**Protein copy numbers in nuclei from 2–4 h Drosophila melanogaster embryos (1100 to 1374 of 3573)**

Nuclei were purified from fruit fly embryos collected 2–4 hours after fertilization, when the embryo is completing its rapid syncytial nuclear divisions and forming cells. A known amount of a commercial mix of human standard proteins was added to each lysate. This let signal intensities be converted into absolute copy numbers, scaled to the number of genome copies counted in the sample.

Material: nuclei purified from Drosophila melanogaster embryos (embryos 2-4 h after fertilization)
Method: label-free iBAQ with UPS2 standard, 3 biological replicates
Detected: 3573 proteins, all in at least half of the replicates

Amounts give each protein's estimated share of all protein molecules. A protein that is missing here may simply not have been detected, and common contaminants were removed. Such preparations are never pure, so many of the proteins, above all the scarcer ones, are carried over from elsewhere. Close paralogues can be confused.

| rank | gene name | accession | protein name | abundance (ppm) | found in |
| --- | --- | --- | --- | --- | --- |
| 1100 | PolA2 | Q9VB62 | DNA polymerase alpha subunit B | 79 | 3/3 |
| 1101 | Dmel\CG11839 | Q9VBY5 | ZNF380 coiled-coil domain-containing protein | 79 | 3/3 |
| 1102 | Dmel\CG1142 | Q8STI6 | RE53401p | 79 | 3/3 |
| 1103 | Ip259 | O76994 | Ribosome biogenesis protein NSA2 homolog | 79 | 3/3 |
| 1104 | Nelf-A | Q86NP2 | Negative elongation factor A | 79 | 3/3 |
| 1105 | Dmel\CG3437 | Q9VSZ4 | SAC3/GANP/THP3 conserved domain-containing protein | 78 | 3/3 |
| 1106 | Ssl1 | Q9VNP8 | General transcription factor IIH subunit | 78 | 3/3 |
| 1107 | Ubc6 | P25153 | Ubiquitin-conjugating enzyme E2-17 kDa | 78 | 3/3 |
| 1108 | shep | Q8MSV2 | Protein alan shepard | 78 | 3/3 |
| 1109 | Trp1 | X2J9A4 | Translocation protein 1, isoform D | 78 | 3/3 |
| 1110 | Acsl | A1Z7H3 | Acyl-CoA synthetase long-chain, isoform C | 78 | 3/3 |
| 1111 | 26-29-p | Q9V3U6 | 26-29kD-proteinase | 78 | 3/3 |
| 1112 | nej | Q9W321 | Nejire, isoform B | 78 | 3/3 |
| 1113 | Atu | Q94546 | Another transcription unit protein | 78 | 3/3 |
| 1114 | Fer2LCH | Q9VA83 | Ferritin light chain | 78 | 3/3 |
| 1115 | l(2)34Fd | Q9V3P2 | Nucleolar protein 10 | 78 | 3/3 |
| 1116 | NP15.6 | Q9V3L7 | NADH dehydrogenase [ubiquinone] 1 beta subcomplex subunit 11, mitochondrial | 77 | 3/3 |
| 1117 | ens | M9PHB1 | Ensconsin, isoform G | 77 | 3/3 |
| 1118 | dgt4 | Q9W4M8 | Augmin complex subunit dgt4 | 77 | 3/3 |
| 1119 | Acaa | Q9VL70 | HL08109p | 77 | 3/3 |
| 1120 | MED21 | Q9W5P1 | Mediator of RNA polymerase II transcription subunit 21 | 77 | 3/3 |
| 1121 | pasha | Q9V9V7 | LD23072p | 77 | 3/3 |
| 1122 | CG4364 | Q9VL96 | Pescadillo homolog | 77 | 3/3 |
| 1123 | Dmel\CG4554 | Q9W246 | Uncharacterized protein | 77 | 3/3 |
| 1124 | l(3)mbt | Q9VB52 | LD05287p | 76 | 3/3 |
| 1125 | MrgBP | Q7K003 |  | 76 | 3/3 |
| 1126 | Gpkow | Q8SZD8 | RE03814p | 76 | 3/3 |
| 1127 | dgt1 | A0A0B4KHH6 | Dim gamma-tubulin 1, isoform B | 76 | 3/3 |
| 1128 | skd | Q7KTX8 | Mediator of RNA polymerase II transcription subunit 13 | 76 | 3/3 |
| 1129 | mt:CoI | P00399 | Cytochrome c oxidase subunit 1 | 76 | 3/3 |
| 1130 | CaMKII | Q00168 | Calcium/calmodulin-dependent protein kinase type II alpha chain | 76 | 3/3 |
| 1131 | CCT2 | Q9W392 | T-complex protein 1 subunit beta | 76 | 3/3 |
| 1132 | CG31688 | B7YZX9 | CG31688, isoform B | 76 | 3/3 |
| 1133 | qkr58E-3 | Q9TZN6 | KEP1 | 76 | 3/3 |
| 1134 | Skp2 | Q7YZ95 | Skp2, isoform A | 75 | 3/3 |
| 1135 | mle | P24785 | Dosage compensation regulator mle | 75 | 3/3 |
| 1136 | Dmel\CG15439 | Q9VQZ8 | LD43150p | 75 | 3/3 |
| 1137 | gammaTub23C | P23257 | Tubulin gamma-1 chain | 75 | 3/3 |
| 1138 | mt:Cyt-b | P18935 | Cytochrome b | 75 | 3/3 |
| 1139 | Taf2 | Q24325 | Transcription initiation factor TFIID subunit 2 | 75 | 3/3 |
| 1140 | Grip75 | Q9VKU7 | Gamma-tubulin complex component 4 homolog | 75 | 3/3 |
| 1141 | Csl4 | Q9VKJ4 | Csl4 | 75 | 3/3 |
| 1142 | bsf | Q9VJ86 | Bicoid stability factor | 75 | 3/3 |
| 1143 | MBD-R2 | Q9VGA4 | Protein MBD-R2 | 75 | 3/3 |
| 1144 | Nse1 | Q9VMA0 | Non-structural maintenance of chromosomes element 1 homolog | 74 | 3/3 |
| 1145 | Strip | Q8IRD5 | AT25231p | 74 | 3/3 |
| 1146 | CG10628 | Q9I7M2 | GTP-binding protein 10 homolog | 74 | 3/3 |
| 1147 | CG5694 | Q9VL20 | CG5694, isoform A | 74 | 3/3 |
| 1148 | CycT | O96433 | Cyclin-T | 74 | 3/3 |
| 1149 | mbm | Q9VPM5 | Protein mushroom body miniature | 74 | 3/3 |
| 1150 | schlank | Q9W423 | LD18904p | 74 | 3/3 |
| 1151 | CG5525 | Q9VK69 | T-complex protein 1 subunit delta | 73 | 3/3 |
| 1152 | TH1 | Q24134 | Negative elongation factor D | 73 | 3/3 |
| 1153 | Ccdc56 | P0DKM0 | Cytochrome c oxidase assembly factor 3, mitochondrial | 73 | 3/3 |
| 1154 | mRRF1 | Q9VSW4 | Ribosome-recycling factor, mitochondrial | 73 | 3/3 |
| 1155 | cg | A8DYD3 | Combgap, isoform F | 73 | 3/3 |
| 1156 | lmgA | Q7KA43 | Anaphase-promoting complex subunit 11 | 73 | 3/3 |
| 1157 | NAA15-16 | Q9VWI2 | NAT1 ortholog, isoform A | 72 | 3/3 |
| 1158 | CG6769 | Q9VX08 | CG6769, isoform A | 72 | 3/3 |
| 1159 | Mau2 | Q9VFC0 | MAU2 chromatid cohesion factor homolog | 72 | 3/3 |
| 1160 | dgt5 | Q7K4B4 | Augmin complex subunit dgt5 | 72 | 3/3 |
| 1161 | Rtf1 | Q9W261 | RNA polymerase-associated protein Rtf1 | 72 | 3/3 |
| 1162 | twr | O97066 | Signal peptidase complex catalytic subunit SEC11 | 71 | 3/3 |
| 1163 | Tdrd3 | Q9VUH8 | Survival of motor neuron-related-splicing factor 30 | 71 | 3/3 |
| 1164 | Cyp1 | P25007 | Peptidyl-prolyl cis-trans isomerase | 71 | 3/3 |
| 1165 | pcm | Q9VWI1 | 5'-3' exoribonuclease 1 | 71 | 3/3 |
| 1166 | msd5 | Q9W0G6 | Augmin complex subunit msd5 | 71 | 3/3 |
| 1167 | Rrp4 | Q9W1M9 | Rrp4, isoform A | 71 | 3/3 |
| 1168 | Tim8 | Q9Y1A3 | Mitochondrial import inner membrane translocase subunit Tim8 | 71 | 3/3 |
| 1169 | anon-WO0118547.80 | Q9VJZ1 | FI21342p1 | 71 | 3/3 |
| 1170 | skap | A0A0B4JCW4 | Succinyl-CoA ligase subunit beta | 71 | 3/3 |
| 1171 | Dmel\CG6013 | Q9VE08 | GH10002p | 71 | 3/3 |
| 1172 | Taf7 | Q9VHY5 | Transcription initiation factor TFIID subunit 7 | 71 | 3/3 |
| 1173 | Dhod | P32748 | Dihydroorotate dehydrogenase (quinone), mitochondrial | 70 | 3/3 |
| 1174 | Reep1 | Q7JRH2 | Receptor expression-enhancing protein | 70 | 3/3 |
| 1175 | l(3)07882 | Q9VEJ2 | Nucleolar protein 14 homolog | 70 | 3/3 |
| 1176 | Slu7 | Q9VAQ7 | Pre-mRNA-splicing factor Slu7 | 70 | 3/3 |
| 1177 | CG7903 | Q9VAC9 | CG7903, isoform A | 70 | 3/3 |
| 1178 | dgt2 | Q9VKD6 | Augmin complex subunit dgt2 | 70 | 3/3 |
| 1179 | EloA | Q9VCP0 | Transcription elongation factor B polypeptide 3 | 70 | 3/3 |
| 1180 | Dpy-30L1 | Q9VKQ9 | Protein dpy-30 homolog | 70 | 3/3 |
| 1181 | Dmel\CG33217 | Q8MS38 | RE15216p | 70 | 3/3 |
| 1182 | CG33695 | Q8IPA8 | CG33695, isoform E | 70 | 3/3 |
| 1183 | Dmel\CG12659 | Q9W3D4 | LD10749p | 70 | 3/3 |
| 1184 | Taf1 | P51123 | Transcription initiation factor TFIID subunit 1 | 69 | 3/3 |
| 1185 | CG6621 | Q9VGU5 | Tetratricopeptide repeat protein 14 homolog | 69 | 3/3 |
| 1186 | ATPsynB | Q94516 | ATP synthase subunit b, mitochondrial | 69 | 3/3 |
| 1187 | zetaCOP | Q9I7R1 | NADH-cytochrome b5 reductase | 69 | 3/3 |
| 1188 | Claspin | Q8IRB5 | Claspin | 69 | 3/3 |
| 1189 | row | Q5U156 | RE01954p | 69 | 3/3 |
| 1190 | robl | Q7KMS3 | Dynein light chain roadblock | 69 | 3/3 |
| 1191 | Mfap1 | Q9W062 | Microfibrillar-associated protein 1 | 69 | 3/3 |
| 1192 | CG8929 | Q960E4 | CG8929, isoform A | 69 | 3/3 |
| 1193 | Eb1 | Q7JZD3 | Eb1, isoform A | 69 | 3/3 |
| 1194 | CG1024 | Q9VI18 | CG1024, isoform B | 69 | 3/3 |
| 1195 | Dmel\CG7275 | Q9VUN7 | DDB1- and CUL4-associated factor 13 | 68 | 3/3 |
| 1196 | Dmel\CG8043 | Q9VHN4 | GH14121p | 68 | 3/3 |
| 1197 | Lint-1 | Q95S76 | GM06687p | 68 | 3/3 |
| 1198 | wcy | Q9VX88 | WW domain-containing adapter protein with coiled-coil homolog | 68 | 3/3 |
| 1199 | MED28 | Q9VBQ9 | Mediator of RNA polymerase II transcription subunit 28 | 68 | 3/3 |
| 1200 | Pdcd4 | Q9VY91 | Programmed cell death protein 4 | 68 | 3/3 |
| 1201 | CG13588 | Q9W135 | RNase NYN domain-containing protein | 68 | 3/3 |
| 1202 | phr | Q24443 | Photolyase | 68 | 3/3 |
| 1203 | Smr | Q9VYK0 | Smrter, isoform D | 68 | 3/3 |
| 1204 | CG10680 | Q9VIQ5 | CG10680, isoform A | 67 | 3/3 |
| 1205 | gus | A1Z6E0 | Protein gustavus | 67 | 3/3 |
| 1206 | ND-18 | Q9VWI0 | NADH dehydrogenase [ubiquinone] iron-sulfur protein 4, mitochondrial | 67 | 3/3 |
| 1207 | mip130 | Q9W542 | LD07342p | 67 | 3/3 |
| 1208 | l(3)neo7 | Q9W087 | U6 snRNA-associated Sm-like protein LSm8 | 67 | 3/3 |
| 1209 | HP4 | Q9VSC4 | CG8044-PB, isoform B | 67 | 3/3 |
| 1210 | Nipsnap | Q9VXK0 | Protein NipSnap | 67 | 3/3 |
| 1211 | bys | P51406 | Bystin | 67 | 3/3 |
| 1212 | CG8578 | Q9VXN3 | CG8578, isoform A | 67 | 3/3 |
| 1213 | wcd | Q9V7P1 | U3 small nucleolar RNA-associated protein 18 homolog | 67 | 3/3 |
| 1214 | BubR1 | A1Z6I7 | Bub1-related kinase | 67 | 3/3 |
| 1215 | CG3527 | Q9W4J5 | Ribosomal RNA small subunit methyltransferase NEP1 | 67 | 3/3 |
| 1216 | CCT1 | P12613 | T-complex protein 1 subunit alpha | 66 | 3/3 |
| 1217 | CG13220 | Q6NP72 | CG13220, isoform A | 66 | 3/3 |
| 1218 | Adf1 | P05552 | Transcription factor Adf-1 | 66 | 3/3 |
| 1219 | pre-mod(mdg4)-V | A0A0B4JDG4 | Pre-mod(Mdg4)-V | 66 | 3/3 |
| 1220 | spoon | Q9W4C4 | CG3249-PA, isoform A | 66 | 3/3 |
| 1221 | pot | Q9VYS2 | GH09980p | 66 | 3/3 |
| 1222 | l(1)G0004 | Q9VR89 | RNA-binding protein pno1 | 66 | 3/3 |
| 1223 | pix | Q9VSS1 | Protein Pixie | 65 | 3/3 |
| 1224 | CG9018 | Q9W039 | CG9018, isoform A | 65 | 3/3 |
| 1225 | TpnC73F | P47949 | Troponin C, isoform 3 | 65 | 3/3 |
| 1226 | sbb | Q9N693 | Brakeless-B | 65 | 3/3 |
| 1227 | Cct5 | A1Z8U4 | T-complex chaperonin 5, isoform B | 65 | 3/3 |
| 1228 | Cdc23 | Q9I7L8 | Cell division cycle 23 ortholog, isoform A | 65 | 3/3 |
| 1229 | Nmd3 | O46050 | 60S ribosomal export protein NMD3 | 65 | 3/3 |
| 1230 | holn1 | Q9VKV5 | CD2 antigen cytoplasmic tail-binding protein 2 homolog | 65 | 3/3 |
| 1231 | PAN3 | Q95RR8 | PAN2-PAN3 deadenylation complex subunit PAN3 | 65 | 3/3 |
| 1232 | CG9213 | Q9VXT5 | CWF19-like protein 2 homolog | 65 | 3/3 |
| 1233 | AP-2sigma | Q9VDC3 | Adaptor protein complex 2, sigma subunit | 65 | 2/3 |
| 1234 | Hsdl2 | Q9VB10 | Hydroxysteroid dehydrogenase-like protein 2 | 65 | 3/3 |
| 1235 | Lasp | Q8I7C3 | LIM and SH3 domain protein Lasp | 65 | 3/3 |
| 1236 | Brms1 | Q9VYI2 | BRMS1 transcriptional repressor | 65 | 3/3 |
| 1237 | E(var)3-9 | Q9VHJ3 | C2H2 zinc-finger protein | 65 | 3/3 |
| 1238 | kto | Q9VW47 | Mediator of RNA polymerase II transcription subunit 12 | 64 | 3/3 |
| 1239 | Alg9 | Q9VBV8 | Alpha-1,2-mannosyltransferase Alg9 | 64 | 3/3 |
| 1240 | Wee1 | P54350 | Wee1-like protein kinase | 64 | 3/3 |
| 1241 | CCT3 | P48605 | T-complex protein 1 subunit gamma | 64 | 3/3 |
| 1242 | ear | Q8IHH1 | AT01735p | 64 | 3/3 |
| 1243 | IntS8 | A1ZAK1 | Integrator complex subunit 8 | 64 | 3/3 |
| 1244 | pfk | Q9VZU3 | FI07618p | 64 | 3/3 |
| 1245 | cpa | Q9W2N0 | F-actin-capping protein subunit alpha | 64 | 3/3 |
| 1246 | Set8 | Q9VFK6 | Histone-lysine N-methyltransferase Set8 | 64 | 3/3 |
| 1247 | ash2 | Q94545 | Set1/Ash2 histone methyltransferase complex subunit ASH2 | 64 | 3/3 |
| 1248 | Rrp45 | Q8T4A9 | Exosome complex component RRP45 | 64 | 3/3 |
| 1249 | Brd8 | Q2XY62 | CG14514 | 64 | 3/3 |
| 1250 | ND-30 | Q9VZU4 | NADH dehydrogenase [ubiquinone] iron-sulfur protein 3, mitochondrial | 63 | 3/3 |
| 1251 | CG2875 | Q9W4R1 | CG2875, isoform A | 63 | 3/3 |
| 1252 | JIL-1 | Q9V3I5 | Chromosomal serine/threonine-protein kinase JIL-1 | 63 | 3/3 |
| 1253 | Ada2b | Q8I8V0 | Transcriptional adapter 2b | 63 | 3/3 |
| 1254 | hd | Q9VNA8 | Protein downstream neighbor of son homolog | 63 | 3/3 |
| 1255 | Hmr | Q86CW5 | Hmr | 63 | 3/3 |
| 1256 | Spase12 | Q9VAL0 | Signal peptidase complex subunit 1 | 63 | 3/3 |
| 1257 | XNP | Q9GQN5 | Transcriptional regulator ATRX homolog | 63 | 3/3 |
| 1258 | Sxl | P19339 | Protein sex-lethal | 62 | 3/3 |
| 1259 | wac | Q9W0S8 | Augmin complex subunit wac | 62 | 3/3 |
| 1260 | Ns3 | Q9W590 | Large subunit GTPase 1 homolog | 62 | 3/3 |
| 1261 | EG:100G10.6 | O76866 | EG:100G10.6 protein | 62 | 3/3 |
| 1262 | CG8611 | Q86B47 | Probable ATP-dependent RNA helicase CG8611 | 62 | 3/3 |
| 1263 | psq | Q7K0T7 | LD33470p | 62 | 3/3 |
| 1264 | CCT7 | Q9VHL2 | T-complex protein 1 subunit eta | 62 | 3/3 |
| 1265 | CG14438 | Q9W3W6 | CG14438, isoform A | 61 | 3/3 |
| 1266 | CG8446-RE | G2J5Z0 | CG44242, isoform B | 61 | 3/3 |
| 1267 | cbc | Q7K284 | Protein CLP1 homolog | 61 | 3/3 |
| 1268 | Fancd2 | Q8MYL1 | Fanconi anemia group D2 protein homolog | 61 | 3/3 |
| 1269 | cher | Q9VEN1 | Filamin-A | 61 | 3/3 |
| 1270 | CG7840 | Q9VLP9 | Polyprenal reductase | 60 | 3/3 |
| 1271 | Cul3 | Q9V475 | Cullin 3, isoform C | 60 | 3/3 |
| 1272 | CG10932 | Q9W3N9 | CG10932, isoform A | 60 | 3/3 |
| 1273 | Nse4 | Q9VKV4 | CG13142, isoform B | 60 | 3/3 |
| 1274 | vnc | Q9VT75 | CG11989-PA, isoform A | 60 | 3/3 |
| 1275 | Lon | Q7KUT2 | Lon protease homolog, mitochondrial | 60 | 3/3 |
| 1276 | CG30020 | Q7JQY8 | CG30020, isoform A | 60 | 3/3 |
| 1277 | alpha-Spec | P13395 | Spectrin alpha chain | 60 | 3/3 |
| 1278 | Nedd8 | Q9VJ33 | Ubiquitin-like protein NEDD8 | 60 | 3/3 |
| 1279 | barr | Q9VIP9 | Condensin complex subunit 2 | 60 | 3/3 |
| 1280 | CG13427 | A1ZBV0 | IP05459p | 60 | 3/3 |
| 1281 | CG7065 | Q7YZA2 | Uncharacterized protein CG7065 | 60 | 3/3 |
| 1282 | mip120 | A1Z9E2 | Protein lin-54 homolog | 60 | 3/3 |
| 1283 | i207 | Q9W550 | FI20216p1 | 60 | 3/3 |
| 1284 | nbs | M9NF67 | Nibrin | 60 | 3/3 |
| 1285 | ais | Q9VVK8 | Probable ATP-dependent RNA helicase DDX52 | 60 | 3/3 |
| 1286 | CG5253 | Q9VCX7 | LD12377p | 59 | 3/3 |
| 1287 | RpI12 | Q9VD81 | DNA-directed RNA polymerase subunit | 59 | 3/3 |
| 1288 | APC7 | Q8T020 | LD39177p | 59 | 3/3 |
| 1289 | mri | Q0E8K5 | AT10158p | 59 | 3/3 |
| 1290 | mRpL3 | Q9VXQ0 | Large ribosomal subunit protein uL3m | 59 | 3/3 |
| 1291 | P02753ups | P02753ups | RETBP_HUMAN_UPS Retinol-binding protein 4 (Chain 19-201) | 59 | 3/3 |
| 1292 | CG11837 | Q9VAQ5 | Probable dimethyladenosine transferase | 59 | 3/3 |
| 1293 | Nin | P11929 | Ninein homolog | 59 | 3/3 |
| 1294 | CG10555 | Q5U0Y6 | LD20133p | 59 | 3/3 |
| 1295 | bdwf | Q9VEP0 | Regulatory protein zeste | 59 | 3/3 |
| 1296 | eIF4EHP | Q8T3K5 | Eukaryotic translation initiation factor 4E homologous protein, isoform A | 59 | 3/3 |
| 1297 | Taf13 | Q9VIP1 | Transcription initiation factor TFIID subunit 13 | 58 | 3/3 |
| 1298 | Nkap | Q9VB74 | NF-kappa-B-activating protein | 58 | 3/3 |
| 1299 | Cka | M9PF42 | Connector of kinase to AP-1, isoform G | 58 | 3/3 |
| 1300 | CG12259 | Q9VAY7 | Protein FAM50 homolog | 58 | 3/3 |
| 1301 | Bug22 | Q9VKV8 | Cilia- and flagella-associated protein 20 | 58 | 3/3 |
| 1302 | Nab2 | Q9V3H9 | Zinc finger CCCH domain-containing protein 14 | 58 | 3/3 |
| 1303 | ATPsyndelta | Q9W2X6 | Lethal (1) G0230, isoform A | 58 | 3/3 |
| 1304 | Cap-D2 | Q9VAJ1 | Condensin complex subunit 1 | 58 | 3/3 |
| 1305 | Pfdn6 | Q9VW56 | Probable prefoldin subunit 6 | 58 | 3/3 |
| 1306 | TfIIB | P29052 | Transcription initiation factor IIB | 58 | 3/3 |
| 1307 | Dmel\CG15047 | Q9VWS7 | MIP23504p | 58 | 3/3 |
| 1308 | Dbp73D | P26802 | Probable ATP-dependent RNA helicase Dbp73D | 57 | 3/3 |
| 1309 | CG2247 | M9NF18 | CG2247, isoform D | 57 | 3/3 |
| 1310 | Hlc | Q9VRI0 | Helicase | 57 | 3/3 |
| 1311 | DCTN6-p27 | Q9VIZ1 | Dynactin subunit 6 | 57 | 3/3 |
| 1312 | Arglu1 | Q9VL63 | Arginine and glutamate-rich protein 1 | 57 | 3/3 |
| 1313 | ND-42 | P91929 | NADH dehydrogenase [ubiquinone] 1 alpha subcomplex subunit 10, mitochondrial | 57 | 3/3 |
| 1314 | CG6994 | Q8SY39 | ATP-dependent RNA helicase DDX54 | 57 | 3/3 |
| 1315 | Phs | Q9VUS0 | FI01202p | 57 | 3/3 |
| 1316 | bip2 | Q9V4D4 |  | 57 | 3/3 |
| 1317 | Zw10 | Q9W4X9 | Centromere/kinetochore protein zw10 | 56 | 3/3 |
| 1318 | Nelf-E | P92204 | Negative elongation factor E | 56 | 3/3 |
| 1319 | Hmg-2 | Q9W2K8 | High mobility group protein 2 | 56 | 3/3 |
| 1320 | CycE | P54733 | G1/S-specific cyclin-E | 56 | 3/3 |
| 1321 | CG6700 | Q9VKP5 | CG6700, isoform A | 56 | 3/3 |
| 1322 | Aats-lys | Q8SXM8 | Lysine--tRNA ligase | 56 | 3/3 |
| 1323 | Dmel\CG3918 | Q9W3Z5 | Protein SREK1IP1 | 56 | 3/3 |
| 1324 | vig | Q9V426 | LD07162p | 56 | 3/3 |
| 1325 | osk | P25158 | Maternal effect protein oskar | 56 | 3/3 |
| 1326 | coro | A0A0B4KEJ7 | Coronin | 56 | 3/3 |
| 1327 | CG3628 | Q8MT74 | LD44182p | 56 | 3/3 |
| 1328 | mtTFB2 | Q9VH38 | Dimethyladenosine transferase 2, mitochondrial | 56 | 3/3 |
| 1329 | CG13372 | Q9I7Z8 | LD21943p | 56 | 3/3 |
| 1330 | mask | Q9VCA8 | Ankyrin repeat and KH domain-containing protein mask | 56 | 3/3 |
| 1331 | barc | Q7K204 | Barricade, isoform A | 56 | 3/3 |
| 1332 | Dis3 | Q9VC93 | Dis3, isoform A | 55 | 3/3 |
| 1333 | Steep1 | Q9V412 | STING ER exit protein | 55 | 3/3 |
| 1334 | cerv | Q9VXT3 | CG15645-PA, isoform A | 55 | 3/3 |
| 1335 | cliff | Q1LZ24 | Madf and zinc finger protein 1 | 55 | 3/3 |
| 1336 | Su(H) | P28159 | Suppressor of hairless protein | 55 | 3/3 |
| 1337 | Patr-1 | Q7KK29 | BcDNA.LD27979 | 55 | 3/3 |
| 1338 | rod | Q9V9W7 | Rough deal | 55 | 3/3 |
| 1339 | Gug | Q8IQA6 | Grunge, isoform A | 55 | 3/3 |
| 1340 | CYC4 | Q7K231 | RING-type E3 ubiquitin transferase | 55 | 3/3 |
| 1341 | idc | Q9VDQ3 | Identity crisis | 55 | 3/3 |
| 1342 | BEST:LD29996 | Q9VNA3 | GH21273p | 54 | 3/3 |
| 1343 | CG34137-RA | Q0E8M3 | CG34137, isoform A | 54 | 3/3 |
| 1344 | pre-mod(mdg4)-W | A0A0B4JCZ3 | Pre-mod(Mdg4)-W, isoform A | 54 | 3/3 |
| 1345 | Pym | P82804 | Partner of Y14 and mago | 54 | 3/3 |
| 1346 | Ythdc1 | Q9VZQ1 | YTH domain-containing protein 1 | 54 | 3/3 |
| 1347 | NELF-B | Q9Y113 | Negative elongation factor B | 54 | 3/3 |
| 1348 | Top3beta | O96651 | DNA topoisomerase 3-beta | 54 | 3/3 |
| 1349 | CG13163 | Q4V5N3 | IP07750p | 54 | 3/3 |
| 1350 | CG7845 | Q7K4B2 | CG7845, isoform A | 54 | 3/3 |
| 1351 | Anp32a | Q9V895 | Acidic leucine-rich nuclear phosphoprotein 32 family member A | 54 | 3/3 |
| 1352 | san | Q9NHD5 | Probable N-acetyltransferase san | 54 | 3/3 |
| 1353 | nclb | A1Z8D0 | Periodic tryptophan protein 1 homolog | 54 | 3/3 |
| 1354 | Rrp47 | Q9VXL4 | Nuclear nucleic acid-binding protein C1D | 54 | 3/3 |
| 1355 | CG7441-RA | Q9VVL8 | CG7441, isoform A | 53 | 3/3 |
| 1356 | cutlet | Q8IQ05 | Chromosome transmission fidelity protein 18 homolog | 53 | 3/3 |
| 1357 | PNUTS | Q7KU01 | PNUTS, isoform D | 53 | 3/3 |
| 1358 | ana2 | Q9XZ31 | Anastral spindle 2, isoform A | 53 | 3/3 |
| 1359 | pps | Q9VG78 | Protein partner of snf, isoform A | 53 | 3/3 |
| 1360 | Tmem126 | Q9VLM7 | Transmembrane protein 126 | 53 | 3/3 |
| 1361 | eIF2B-delta | Q494L6 | Translation initiation factor eIF2B subunit delta | 53 | 3/3 |
| 1362 | esc | Q24338 | Polycomb protein esc | 53 | 3/3 |
| 1363 | Gyf | Q7KQM6 | GIGYF family protein Gyf | 53 | 3/3 |
| 1364 | Nipped-A | Q8I8U7 | Transcription-associated protein 1 | 53 | 3/3 |
| 1365 | velo | Q9VRY4 | LD13895p | 53 | 3/3 |
| 1366 | CG5033 | Q7K0Y1 | Ribosome biogenesis protein BOP1 homolog | 53 | 3/3 |
| 1367 | Tasp1 | Q9VUX9 | LD05057p | 53 | 3/3 |
| 1368 | Dim1 | Q8SZ87 | Thioredoxin-like protein | 53 | 3/3 |
| 1369 | mr | Q9W1E5 | Anaphase-promoting complex subunit 2 | 53 | 3/3 |
| 1370 | Su(var)2-HP2 | A1Z9S6 | Su(Var)2-HP2, isoform A | 53 | 3/3 |
| 1371 | Dmel\CG7728 | Q9VVC9 | LD38375p | 52 | 3/3 |
| 1372 | Arp8 | Q9VX09 | Actin-related protein 8 | 52 | 3/3 |
| 1373 | CG6701 | A1Z9K0 | CG6701, isoform B | 52 | 3/3 |
| 1374 | Rcd1 | Q8T076 | LD22513p | 52 | 3/3 |